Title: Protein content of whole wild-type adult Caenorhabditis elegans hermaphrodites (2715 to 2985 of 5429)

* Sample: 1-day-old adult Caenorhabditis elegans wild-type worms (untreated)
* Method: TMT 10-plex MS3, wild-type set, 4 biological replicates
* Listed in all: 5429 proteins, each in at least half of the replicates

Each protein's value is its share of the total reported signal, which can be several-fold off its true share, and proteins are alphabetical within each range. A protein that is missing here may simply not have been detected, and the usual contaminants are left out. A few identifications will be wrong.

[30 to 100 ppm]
* aakg-1, AMP-Activated protein Kinase Gamma subunit
* abt-4, ABC Transporter family
* adr-1, A-to-I RNA editing regulator adr-1
* adr-2, Double-stranded RNA-specific adenosine deaminase adr-2
* amt-4, Ammonium transporter
* apm-1, AdaPtin, Mu/medium chain (Clathrin associated complex)
* aqp-2, AQuaPorin or aquaglyceroporin related
* asd-2, Uncharacterized protein
* atg-4.1, Cysteine protease atg-4.1
* atgp-1, Amino acid Transporter GlycoProtein subunit
* B0035.1, BED-type domain-containing protein
* B0035.3, Macro domain-containing protein
* B0303.7, Uncharacterized protein
* B0336.13, Transcription initiation factor IIA small chain homolog
* B0495.9, Uncharacterized protein B0495.9
* bub-3, Mitotic checkpoint protein bub-3
* C01A2.4, Charged multivesicular body protein 2b
* C01H6.8, Sensitive to high expression protein 9, mitochondrial
* C05C8.2, KRR1 small subunit processome component
* C11D2.4, Queuosine 5'-phosphate N-glycosylase/hydrolase
* C16A3.4, C2H2-type domain-containing protein
* C25A1.1, FAM192A/Fyv6 N-terminal domain-containing protein
* C26F1.3, Uncharacterized protein C26F1.3
* C30F12.2, ATPase N2B
* C32D5.10, Uncharacterized RING finger protein C32D5.10
* C33H5.8, RNA polymerase II-associated protein 3
* C34D10.2, C3H1-type domain-containing protein
* C34H4.2, CUB_2 domain-containing protein
* C36E6.1, K Homology domain-containing protein
* C39E9.8, DUF19 domain-containing protein
* C42C1.8, MFS domain-containing protein
* C44C10.9, CX domain-containing protein
* C46A5.6, Uncharacterized protein
* C47B2.9, RNA-binding S4 domain-containing protein
* cah-4, Carbonic AnHydrase
* cah-5, Putative carbonic anhydrase 5
* cdr-2, CaDmium Responsive
* cec-1, Chromo domain-containing protein cec-1
* cec-3, Chromo domain-containing protein cec-3
* ced-10, Ras-related protein ced-10
* CELE_D1054.3, SGS domain-containing protein
* CELE_E04F6.9, Periplasmic protein
* CELE_F02D8.4, Peptidase M14 carboxypeptidase A domain-containing protein
* CELE_F07F6.8, Apolipoprotein L3-like
* CELE_F10G8.1, Protein-tyrosine-phosphatase
* CELE_F17C8.9, Aspartate dehydrogenase domain-containing protein
* CELE_F20D12.2, PCI domain-containing protein
* CELE_F28B3.10, Chloride channel protein CLC-d
* CELE_F32D8.12, D-lactate dehydrogenase (cytochrome)
* CELE_F33C8.4, KIF-binding protein
* CELE_F33G12.3, DUF1308 domain-containing protein
* CELE_F33H2.6, Regulator of microtubule dynamics protein 1
* CELE_F40A3.6, Uncharacterized protein
* CELE_F42C5.9, PH domain-containing protein
* CELE_F42G10.1, Peptidase_M13 domain-containing protein
* CELE_F48C1.6, OCIA domain-containing protein
* CELE_F49C12.12, Ribonuclease kappa
* CELE_F52E1.14, ZP domain-containing protein
* CELE_F52G3.1, BAT2 N-terminal domain-containing protein
* CELE_F53B6.4, Major sperm protein
* CELE_F54G2.1, BAI1-associated protein 3
* CELE_H14E04.2, Winged helix-turn-helix domain-containing protein
* CELE_M01F1.4, Transmembrane protein 245
* CELE_M01G5.1, Casc1_N domain-containing protein
* CELE_M03F8.3, Pre-mRNA-splicing factor Syf1/CRNKL1-like C-terminal HAT-repeats domain-containing protein
* CELE_R03E9.2, Glycosyl hydrolase family 63 C-terminal domain-containing protein
* CELE_R07E5.15, Major sperm protein
* CELE_R08F11.1, Non-lysosomal glucosylceramidase
* CELE_R09B3.3, RRM domain-containing protein
* CELE_R74.8, RING-type domain-containing protein
* CELE_T01C3.2, Transcription and mRNA export factor ENY2
* CELE_T01D1.3, BPTI/Kunitz inhibitor domain-containing protein
* CELE_T01G1.4, Ditrans,polycis-polyprenyl diphosphate synthase ((2E,6E)-farnesyl diphosphate specific)
* CELE_T08G11.4, Trimethylguanosine synthase
* CELE_T11G6.5, SET domain-containing protein
* CELE_T12B3.3, GP-PDE domain-containing protein
* CELE_T15B12.1, Calponin-homology (CH) domain-containing protein
* CELE_T20G5.14, ATP synthase subunit e, mitochondrial
* CELE_T21C9.6, Phosphoenolpyruvate synthase
* CELE_T23B5.3, C3H1-type domain-containing protein
* CELE_T28H11.7, BAR domain-containing protein
* CELE_W01A11.1, Epoxide hydrolase
* CELE_W04A4.5, INTegrator complex Subunit homolog
* CELE_W08F4.3, Sigma non-opioid intracellular receptor 1
* CELE_W09C5.8, Cytochrome c oxidase subunit 4
* CELE_Y105E8A.3, Proton-coupled zinc antiporter SLC30A5
* CELE_Y106G6D.7, RRM domain-containing protein
* CELE_Y110A7A.15, Similarity
* CELE_Y12A6A.1, TPM domain-containing protein
* CELE_Y17G7B.3, hydroxyacylglutathione hydrolase
* CELE_Y18D10A.16, Cytochrome c oxidase assembly factor 5
* CELE_Y37E11B.10, BRCT domain-containing protein
* CELE_Y41D4A.4, Transmembrane 9 superfamily member
* CELE_Y47G6A.18, Golgi phosphoprotein 3 homolog sauron
* CELE_Y47G6A.9, DNA-directed RNA polymerase III subunit
* CELE_Y48E1C.4, SnoaL-like domain-containing protein
* CELE_Y48G1C.8, OTU domain-containing protein
* CELE_Y48G9A.9, Protein-tyrosine-phosphatase
* CELE_Y49E10.4, protein disulfide-isomerase
* CELE_Y4C6B.7, Activin_recp domain-containing protein
* CELE_Y50D4C.3, Survival of motor neuron-related-splicing factor 30
* CELE_Y54F10AL.1, GDT1 family protein
* CELE_Y54G11A.3, RNA helicase
* CELE_Y65B4A.1, 17S U2 SnRNP complex component HTATSF1
* CELE_Y69A2AR.16, Exportin-4
* CELE_Y71H2AM.1, Probable tRNA N6-adenosine threonylcarbamoyltransferase
* CELE_Y71H2AR.1, Thioredoxin domain-containing protein 17
* CELE_ZK470.2, Growth-regulating factor
* CELE_ZK524.4, SNF-related serine/threonine-protein kinase
* CELE_ZK742.4, NADH:flavin oxidoreductase/NADH oxidase N-terminal domain-containing protein
* CELE_ZK813.3, FIP (Fungus-Induced Protein) Related
* cest-33, Esterase cest-33
* cku-80, ATP-dependent DNA helicase II subunit 2
* clec-66, C-type LECtin
* clip-1, CAP-Gly domain-containing linker protein 1 homolog
* col-143, COLlagen
* col-20, COLlagen
* comt-3, Catechol-O-MethylTransferase family
* cpi-2, Cystatin cpi-2
* crn-1, Flap endonuclease 1
* crn-3, Exosome complex component 10 homolog
* dab-1, DAB (Drosophila disabled) homolog
* daz-1, DAZ protein 1
* dct-6, Protein dct-6
* denn-4, DENN domain type RAB GEF
* dgn-1, DystroGlycaN
* dhs-18, DeHydrogenases, Short chain
* dhs-2, DeHydrogenases, Short chain
* din-1, Daf-12-interacting protein 1
* dnc-2, Probable dynactin subunit 2
* dnj-18, DNaJ domain (Prokaryotic heat shock protein)
* dod-17, Downstream Of DAF-16 (Regulated by DAF-16)
* dpy-26, Condensin complex subunit dpy-26
* dpy-28, Condensin complex subunit 1
* dus-2, DihydroUridine Synthase two homolog
* dut-1, DeoxyUTPase
* efhd-1, EF HanD calcium binding protein
* ehs-1, EHS-1
* eif-2bbeta, Eukaryotic Initiation Factor
* ell-1, ELL transcription elongation factor homolog
* emr-1, Emerin homolog 1
* endu-1, Endoribonuclease endu-1
* epn-1, EPsiN (Endocytic protein) homolog
* exos-7, EXOSome (Multiexonuclease complex) component
* F10G2.1, UPF0376 protein F10G2.1
* F42A8.1, Uncharacterized protein F42A8.1
* farl-11, FAR (Factor ARrest) Like
* fusm-2, Mitochondrial elongation factor G2
* gck-4, Germinal Center Kinase family
* gip-1, Gamma-tubulin complex component
* golg-5, Golgin-84
* gop-2, GPN-loop GTPase 1
* gpb-2, Guanine nucleotide-binding protein subunit beta-2
* gsp-3, Serine/threonine-protein phosphatase PP1-gamma
* gst-1, Glutathione S-transferase P
* hgo-1, Homogentisate 1,2-dioxygenase
* his-4, Histone H2B 2
* hmg-4, FACT complex subunit SSRP1-A
* hmgr-1, 3-hydroxy-3-methylglutaryl coenzyme A reductase
* hpo-18, ATP synthase subunit epsilon, mitochondrial
* ife-3, Eukaryotic translation initiation factor 4E-3
* immp-2, Inner Mitochondrial Membrane Protease
* inx-22, Innexin
* ipla-3, Intracelllar PhosphoLipase A family
* klo-1, KLOtho (Mammalian aging-associated protein) homolog
* lec-12, Galectin
* lect-2, Leukocyte cell-derived chemotaxin-2 homolog
* let-765, Protein strawberry notch homolog
* lin-23, Uncharacterized protein
* lin-41, Protein lin-41
* lin-65, LIN-65L
* lpd-3, LiPid Depleted
* lron-9, ELRR (Extracellular Leucine-Rich Repeat) ONly
* lsm-4, Probable U6 snRNA-associated Sm-like protein LSm4
* maph-1.3, Microtubule-Associated Protein Homolog
* mca-3, Calcium-transporting ATPase
* mcrs-1, MCRS1 (Microtubule-binding MiCRoSpherule Protein 1) homolog
* mdf-1, MAD (Yeast Mitosis arrest DeFicient) related
* mdf-2, MAD (Yeast Mitosis arrest DeFicient) related
* mop-25.1, MO25 (MOuse embryo scaffolding Protein) homolog
* mop-25.2, MO25-like protein 2
* mpc-2, Probable mitochondrial pyruvate carrier 2
* mrck-1, Serine/threonine-protein kinase mrck-1
* mrpl-41, Large ribosomal subunit protein mL41
* mrps-16, Small ribosomal subunit protein bS16m
* mrrf-1, Ribosome-recycling factor, mitochondrial
* mspn-1, Mitochondrial sorting homolog
* mtq-2, MethylTransferase modifying glutamine (Q)
* mus-101, BRCT domain-containing protein
* natc-1, N-alpha-AcetylTransferase C complex subunit
* ncx-3, Na/Ca eXchangers
* ndub-2, Probable NADH dehydrogenase [ubiquinone] 1 beta subcomplex subunit 2, mitochondrial
* ndub-7, NADH dehydrogenase [ubiquinone] 1 beta subcomplex subunit 7
* nft-1, Nitrilase and fragile histidine triad fusion protein NitFhit
* nhl-1, RING finger protein nhl-1
* nol-16, Nucleolar protein 16
* npp-22, Nucleoporin ndc-1
* nrde-4, ANK_REP_REGION domain-containing protein
* nuaf-1, Probable complex I intermediate-associated protein 30, mitochondrial
* nxf-1, Nuclear RNA export factor 1
* oac-59, O-ACyltransferase homolog
* obr-1, Oxysterol-binding protein
* ogt-1, UDP-N-acetylglucosamine--peptide N-acetylglucosaminyltransferase
* pcp-4, Prolyl Carboxy Peptidase like
* pgp-1, Multidrug resistance protein pgp-1
* pgp-6, p-GlycoProtein related
* phip-1, Protein HIstidine Phosphatase
* pix-1, PIX (PAK (p21-activated kinase) Interacting eXchange factor) homolog
* pkc-1, Protein kinase C
* pnn-1, PiNiN nuclear speckle-associated protein and splicing factor homolog
* prmt-9, PRotein arginine MethylTransferase
* pro-1, Pre-rRNA-processing protein pro-1
* prx-14, PeRoXisome assembly factor
* pxn-1, Peroxidasin homolog pxn-1
* R53.4, Putative ATP synthase subunit f, mitochondrial
* rab-18, Ras-related protein Rab-18
* rad-23, UV excision repair protein RAD23
* rad-8, Reticulon-4-interacting protein 1, mitochondrial
* ragc-1, RAs-related GTP binding protein C homolog
* rap-2, RAP homolog (Vertebrate Rap GTPase family)
* ras-2, GTP binding protein
* rnr-2, Ribonucleoside-diphosphate reductase small chain
* sar-1, Small COPII coat GTPase SAR1
* sbds-1, Ribosome maturation protein SBDS
* sec-10, Exocyst complex component 5
* sec-15, Exocyst complex component 6
* sec-3, Exocyst complex component 1
* sig-7, Peptidyl-prolyl cis-trans isomerase sig-7
* sir-2.1, NAD-dependent protein deacetylase sir-2.1
* skpo-1, Peroxidase skpo-1
* skr-18, SKp1 Related (Ubiquitin ligase complex component)
* smg-1, Serine/threonine-protein kinase smg-1
* smu-2, Smu-2 suppressor of mec-8 and unc-52 protein
* snf-3, Sodium- and chloride-dependent betaine transporter
* spp-5, SaPosin-like Protein family
* sth-1, Novel protein
* syp-3, Synaptonemal complex protein 3
* T09A5.5, Uncharacterized protein T09A5.5
* T23D8.3, Protein LTV1 homolog
* T23G5.2, CRAL-TRIO domain-containing protein T23G5.2
* tag-96, Galactokinase
* tbp-1, TATA-box-binding protein
* thoc-1, THO Complex (Transcription factor/nuclear export) subunit
* thoc-2, THO Complex (Transcription factor/nuclear export) subunit
* tpst-1, Protein-tyrosine sulfotransferase A
* tric-1B.1, Trimeric intracellular cation channel type 1B.1
* trpa-1, Transient receptor potential cation channel subfamily A member 1 homolog
* trxr-1, Thioredoxin reductase 1
* ttr-25, TransThyretin-Related family domain
* ttr-59, TransThyretin-Related family domain
* txdc-9, Thioredoxin domain-containing protein 9
* tyr-2, TYRosinase
* ubh-3, Ubiquitin carboxyl-terminal hydrolase
* ufd-2, Ubiquitin conjugation factor E4 ufd-2
* ugt-65, UDP-glucuronosyltransferase
* unc-59, Septin
* vab-19, ANK_REP_REGION domain-containing protein
* vha-9, Probable V-type proton ATPase subunit F
* vnut-1, Vesicular NUcleotide Transporte
* vps-37, Related to yeast Vacuolar Protein Sorting factor
* wapl-1, Wings apart-like protein homolog 1
* wsp-1, WASP (Actin cytoskeleton modulator) homolog
* Y48A6B.9, Enoyl-[acyl-carrier-protein] reductase, mitochondrial
* Y57A10A.29, Succinate dehydrogenase assembly factor 2, mitochondrial
* ZK1098.4, Translation initiation factor eIF2B subunit alpha
* ZK550.6, Probable phytanoyl-CoA dioxygenase
* ZK632.2, Uncharacterized protein ZK632.2
* ZK632.4, Probable mannose-6-phosphate isomerase
* zmp-3, Matrix metalloproteinase-C
* znfx-1, NFX1-type zinc finger-containing protein 1 homolog
* zwl-1, Protein zwilch homolog